# Canis lupus ENO1 phosphopyruvate hydratase

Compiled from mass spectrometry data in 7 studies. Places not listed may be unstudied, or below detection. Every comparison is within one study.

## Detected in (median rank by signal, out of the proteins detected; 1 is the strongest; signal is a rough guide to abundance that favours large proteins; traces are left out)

• endothelial colony-forming cells — no. 20 of 7200 (1 study)
• mammary gland stroma — no. 38 of 160 (1 study)

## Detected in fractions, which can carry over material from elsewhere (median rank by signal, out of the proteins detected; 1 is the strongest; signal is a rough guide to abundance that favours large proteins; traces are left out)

• adipose-derived mesenchymal stem cells, culture medium — no. 28 of 580 (2 studies, 16 to 39)
• MDCK cells, extracellular vesicles — no. 40 of 680 (2 studies, 35 to 46)
• dog uterine stromal cells, extracellular vesicles — no. 92 of 2200 (1 study)